## MGAL_10B077544 – Annexin in Mytilus galloprovincialis [A0A8B6CAA6]

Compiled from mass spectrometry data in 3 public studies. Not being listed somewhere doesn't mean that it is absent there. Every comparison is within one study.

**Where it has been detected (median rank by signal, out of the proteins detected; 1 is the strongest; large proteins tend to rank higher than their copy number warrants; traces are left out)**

* oocytes — #100 of 2700 (1 study)
* gill — #130 of 3600 (1 study)
* hemocytes — #75 of 1100 (1 study)